# A0A0K8R9C4 (Putative two thyropin domains protein), Ixodes ricinus

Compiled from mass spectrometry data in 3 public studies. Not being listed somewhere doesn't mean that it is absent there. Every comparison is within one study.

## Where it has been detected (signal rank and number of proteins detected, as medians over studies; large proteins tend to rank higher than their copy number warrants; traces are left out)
eggs — #43 of 210 (1 study)
hemocytes — #54 of 220 (1 study)

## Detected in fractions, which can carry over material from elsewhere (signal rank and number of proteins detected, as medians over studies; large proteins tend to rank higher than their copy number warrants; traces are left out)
hemolymph plasma, blood plasma — #16 of 310 (1 study)
saliva (Ixodes ricinus with Mus musculus) — #12 of 77 (1 study)